DCHS1 (Protocadherin-16), Homo sapiens

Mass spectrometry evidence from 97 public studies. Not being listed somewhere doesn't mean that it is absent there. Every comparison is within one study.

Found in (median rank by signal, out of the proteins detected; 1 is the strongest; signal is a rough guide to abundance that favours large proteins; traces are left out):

- IMR-32 cells  #340 of 3200 (1 study)
- iPSC-derived neural cells  #720 of 8300 (1 study)
- urine  #540 of 1700 (6 studies, 95 to 850)
- iPSC-derived cardioids  #1000 of 4600 (1 study)
- lateral ganglionic eminence  #480 of 770 (1 study)
- dorsal subventricular zone  #490 of 770 (1 study)
- brainstem organoids  #960 of 3000 (1 study)
- medial ganglionic eminence  #490 of 760 (1 study)
- induced neurons  #1600 of 7600 (3 studies, 540 to 5200)
- frontal lobe  #1100 of 3000 (1 study)
- dermal lymphatic endothelial cells  #1400 of 4600 (1 study)
- amniotic fluid  #910 of 1700 (2 studies, 820 to 1000)
- lentoid bodies  #2400 of 8700 (1 study)
- Capan-2 cells  #1800 of 4900 (1 study)
- kidney organoids  #1600 of 3500 (1 study)
- medulloblastoma tumor  #2500 of 8300 (1 study)
- HPAF-II cells  #2000 of 4900 (1 study)
- MAST109 cells  #2700 of 8700 (1 study)
- cardiac endothelial cells  #2700 of 8400 (1 study)
- cardiac organoids  #2400 of 6600 (1 study)
- tumor  #2400 of 6200 (1 study)
- dental pulp stem cells  #2000 of 4400 (1 study)
- HPNE cells  #2200 of 4900 (1 study)
- medulloblastoma  #2700 of 7700 (2 studies, 2500 to 3000)
- SK-N-BE(2) cells  #2400 of 5600 (1 study)
- iPSC-derived astrocytes (Homo sapiens with JC polyomavirus)  #2900 of 7600 (1 study)
- cortical organoids  #2300 of 4700 (2 studies)
- skin  #1900 of 3000 (1 study)
- endothelial colony forming cells  #3100 of 8300 (1 study)
- midbrain organoids  #2300 of 4400 (2 studies, 1100 to 3600)
- pluripotent stem cell-derived neurons  #2300 of 4100 (1 study)
- Mast97 cells  #3400 of 8700 (1 study)
- lung endothelial cells  #3500 of 8500 (1 study)
- mesangial cells  #3100 of 6800 (1 study)
- HUVEC  #3300 of 7500 (4 studies, 1900 to 4300)
- SH-SY5Y cells  #3400 of 8100 (8 studies, middle half 3000 to 4100)
- kidney endothelial cells  #3500 of 8500 (1 study)
- fibroblasts  #3300 of 7300 (1 study)
- D283 Med cells  #3800 of 9600 (1 study)
- skeletal muscle  #2800 of 5100 (1 study)
- blood outgrowth endothelial cells  #3600 of 8300 (1 study)
- fibroblasts (Homo sapiens with Murine respirovirus)  #3400 of 7300 (1 study)
- cerebral organoids  #3400 of 7200 (4 studies, 2800 to 4000)
- brain endothelial cells  #3800 of 8500 (1 study)
- hESC-derived organoids  #3500 of 7200 (1 study)
- liver endothelial cells  #3800 of 8400 (1 study)
- brain organoids (Homo sapiens with Oropouche virus)  #3100 of 5200 (1 study)
- SK-N-BE(2) cells (Homo sapiens with Human alphaherpesvirus 3)  #3200 of 5600 (1 study)
- aortic endothelial cells  #4300 of 8600 (1 study)
- umbilical vein endothelial cells  #3700 of 6200 (2 studies, 2900 to 4400)
- Ewing sarcoma cells  #4100 of 7300 (1 study)
- DKFZ-BT40 cells  #3600 of 5600 (1 study)
- KCNR cells  #4500 of 8700 (1 study)
- embryoid bodies  #4600 of 9000 (1 study)
- DKFZ-BT66 cells  #3900 of 5700 (1 study)
- dermal microvascular endothelial cells  #4200 of 6500 (1 study)
- foreskin fibroblasts  #5000 of 9000 (1 study)
- iPSC-derived neurons  #4500 of 7400 (2 studies, 3700 to 5400)
- iPSC-derived endothelial cells  #4400 of 6700 (1 study)
- synovial membrane  #4500 of 7000 (1 study)
- HFFF-TERT fibroblasts (Homo sapiens with human cytomegalovirus)  #4700 of 7300 (1 study)
- embryonic stem cells  #5300 of 9000 (1 study)
- breast tumor  #4600 of 6700 (1 study)
- iPSC-derived cardiac cells  #4800 of 6800 (1 study)
- Merkel cell carcinoma xenograft tumor (Homo sapiens with Mus musculus)  #6000 of 11000 (1 study)
- SEM cells  #5200 of 8100 (1 study)
- iPSC-derived dopaminergic neurons  #5600 of 8800 (1 study)
- mesenchymal stem cells  #5200 of 7500 (1 study)
- prefrontal cortex  #5900 of 8500 (1 study)
- iPSC-derived cardiomyocytes  #7700 of 11000 (1 study)

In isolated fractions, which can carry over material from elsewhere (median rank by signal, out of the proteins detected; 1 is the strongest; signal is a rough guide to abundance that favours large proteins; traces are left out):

- HFFF-TERT fibroblasts, cell surface  #54 of 1900 (2 studies, 49 to 58)
- iPSC-derived astrocytes, extracellular vesicles  #330 of 3600 (1 study)
- iPSC-derived astrocytes, extracellular vesicles (Homo sapiens with JC polyomavirus)  #400 of 3600 (1 study)
- SH-SY5Y cells, cell surface  #380 of 2300 (1 study)
- cerebral organoids, extracellular vesicles  #370 of 1300 (1 study)
- HBEC34-KT cells, culture medium  #1400 of 5000 (1 study)

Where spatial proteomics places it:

- plasma membrane  iNeurons

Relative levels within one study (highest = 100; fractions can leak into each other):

- COG-LL-402h cells 100, COG-LL-332h cells 63, COG-LL-355h cells 53, PF-382 cells 35, down to HAL-01 cells 12

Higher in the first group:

- brain microvessels isolated from post-mortem human cortex; development group (neonates and infants) vs children and adults: 13-fold (n=10)
- human cerebral organoids derived from stem cells; day 43 vs day 0 of differentiation: 1.4-fold (n=4)
- human cerebral organoids derived from stem cells; day 70 vs day 0 of differentiation: 1.5-fold (n=4)
- human cerebral organoids derived from stem cells; day 120 vs day 0 of differentiation: 1.5-fold (n=4)
- 10-week cortical organoids differentiated from human induced pluripotent stem cells vs human induced pluripotent stem cells (UCLiOO017-A-1 line); cortical organoids (IDMA medium) vs undifferentiated iPSCs: quantified only in IDMA organoid (n=3)
- embryoid bodies differentiated from human H9 embryonic stem cells vs human H9 embryonic stem cells; embryoid body differentiation vs undifferentiated stem cells: 1.4-fold (n=3)
- human HFFF-TERT fibroblasts; MG132 (from 2 h after infection) vs no MG132, in vaccinia virus infection at 12 h: 1.5-fold (n=3)
- human hiPSC-derived Ngn2-induced neurons vs human hiPSCs; Ngn2-induced neurons (18 days) vs hiPSCs: 7-fold (n=2)
- H9 human embryonic stem cells differentiating into induced neurons by NGN2 induction; day 1 vs day 0 of neuronal differentiation: 1.6-fold (n=2)
- H9 human embryonic stem cells differentiating into induced neurons by NGN2 induction; day 2 vs day 0 of neuronal differentiation: 3.1-fold (n=2)
- H9 human embryonic stem cells differentiating into induced neurons by NGN2 induction; day 4 vs day 0 of neuronal differentiation: 6.1-fold (n=2)
- H9 human embryonic stem cells differentiating into induced neurons by NGN2 induction; day 6 vs day 0 of neuronal differentiation: 7.7-fold (n=2); this study has 4 more such comparisons
- human iPSC-derived cells carrying doxycycline-inducible NGN2, cultured feeder-free; day 7 of neuronal induction vs undifferentiated iPSCs: 4-fold (n=3)
- human iPSC-derived cells carrying doxycycline-inducible NGN2, cultured feeder-free; day 14 of neuronal induction vs undifferentiated iPSCs: 3.8-fold (n=3)
- human KOLF2.1J iPSCs differentiated into neurons in culture; day 3 of neuronal differentiation vs undifferentiated iPSCs: 1.9-fold (n=5)
- human KOLF2.1J iPSCs differentiated into neurons in culture; day 7 of neuronal differentiation vs undifferentiated iPSCs: 5.1-fold (n=5)
- human KOLF2.1J iPSCs differentiated into neurons in culture; day 10 of neuronal differentiation vs undifferentiated iPSCs: 7.2-fold (n=5)
- human KOLF2.1J iPSCs differentiated into neurons in culture; day 14 of neuronal differentiation vs undifferentiated iPSCs: 7.1-fold (n=5); this study has 2 more such comparisons
- human LUHMES cells differentiated towards neurons in culture; day 15 of differentiation vs day 0, wild type: quantified only in WT day 15 (n=3)
- human SH-SY5Y neuroblastoma cells; differentiated vs undifferentiated, wild type: 3.7-fold (n=3)
- tissue-engineered human veins; reconditioning with whole blood vs decellularized: 1.4-fold (n=15)

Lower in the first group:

- extracellular vesicles released by primary human brain microvascular endothelial cells grown in culture; 50 µM morphine (24 h) vs untreated: 1.7-fold (n=3)
- brain organoids derived from human induced pluripotent stem cells; prototypic OROV BeAn infection vs mock: 3.4-fold (n=3)
- brain organoids derived from human induced pluripotent stem cells; novel reassortant OROV infection vs mock: 2.2-fold (n=3)
- cerebrospinal fluid from human patients; subarachnoid hemorrhage vs control: 1.6-fold (n=4)
- embryoid bodies differentiated from human HS980 embryonic stem cells vs human HS980 embryonic stem cells; embryoid body differentiation vs undifferentiated stem cells: 1.5-fold (n=3)
- human HFFF-TERT fibroblasts, cell-surface glycoprotein enrichment; vaccinia virus infection (18 h) vs mock: 1.5-fold (n=2)
- proliferative early-passage human IMR90 lung fibroblasts; Inflachromene (5 days) vs untreated: quantified only in untreated (n=3)
- day-12 induced neurons derived from human H9 embryonic stem cells; Torin vs untreated, in quintuple ER-phagy receptor knockout: 1.3-fold (n=3)
- human induced pluripotent stem cells 201B7 vs human dermal fibroblasts HDF1388 in culture; iPSC 201B7 vs parental dermal fibroblasts: quantified only in Fibroblasts (n=3)
- iPSC-derived kidney organoids at day 20 of differentiation; hypoxia (1% O2, 48 h) vs normoxia at day 20: 1.6-fold (n=4)
- human NCI-H2030 lung cancer cells; CDS2 knockout vs control sgRNA: 2.4-fold (n=4)
- human SH-SY5Y neuroblastoma cells; retinoic acid then retinoic acid plus TPA in 10% FBS for 6 days vs undifferentiated: 2.6-fold (n=3)
- human SH-SY5Y neuroblastoma cells; retinoic acid then retinoic acid plus TPA in 3% FBS for 6 days vs undifferentiated: 1.8-fold (n=3)
- human SK-N-BE2 neuroblastoma cells; VZV infection (48 h) vs uninfected: 1.8-fold (n=12)
- urine of adult people; CKD stage 3 vs healthy controls: 4.5-fold (n=6)
- urine of adult people; CKD stage 5 vs healthy controls: 11-fold (n=6)
- urine of adult people; CKD stage 5 vs CKD stage 1: 4.3-fold (n=9)

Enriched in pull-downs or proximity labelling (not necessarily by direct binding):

- anti-FLAG pull-downs from human 293FT cells; FLAG-SPSB1 pull-down vs empty vector pull-down: quantified only in SPSB1 bait (n=4)
- streptavidin pull-downs of cell-surface proximity-labelled human MEL562 melanoma cells; TLR7 probe vs IgG control: quantified only in TLR7 probe (n=3)
- streptavidin pull-downs from patient-derived glioblastoma culture U3017MG; surface-biotinylated capture vs control capture, hypoxia: 11-fold (n=3)
- streptavidin pull-downs from patient-derived glioblastoma culture U3017MG; endocytosed biotinylated capture vs control capture, hypoxia: 4.1-fold (n=3)

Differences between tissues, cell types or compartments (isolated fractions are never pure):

- Homo sapiens iPSC-derived cortical neurons; neurites vs somata, wild-type ZNF804A: 1.7-fold higher (n=5)
- serum-free conditioned medium of human MRC5 lung fibroblasts; extracellular vesicle fraction vs soluble factor fraction: 3.3-fold lower (n=5)
- Homo sapiens cell surface; RS4;11 B-ALL cells vs EBV B lymphoblastoid cells: quantified only in RS4;11 (n=3)

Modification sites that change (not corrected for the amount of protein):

- S3255 phosphorylation (Q96JQ0): human SH-SY5Y neuroblastoma cells, serum-starved for 4 h; IGF-1 (10 nM, 15 min) vs unstimulated: 1.8-fold lower (n=6)
- S3255 phosphorylation (Q96JQ0): human SH-SY5Y neuroblastoma cells, serum-starved for 4 h; 1Ins analog (10 nM, 15 min) vs unstimulated: 2-fold lower (n=6)
- S3259 phosphorylation (Q96JQ0): human cardiac myocytes (HCM) in culture; 10% serum (10 min) vs untreated: 5.4-fold lower (n=4)
- S3259 phosphorylation (Q96JQ0): human SH-SY5Y neuroblastoma cells, serum-starved for 4 h; insulin (10 nM, 15 min) vs unstimulated: 1.7-fold lower (n=5)
- S3259 phosphorylation (Q96JQ0): human SH-SY5Y neuroblastoma cells, serum-starved for 4 h; IGF-1 (10 nM, 15 min) vs unstimulated: 1.8-fold lower (n=6)
- S3259 phosphorylation (Q96JQ0): human SH-SY5Y neuroblastoma cells, serum-starved for 4 h; 1Ins analog (10 nM, 15 min) vs unstimulated: 1.9-fold lower (n=6)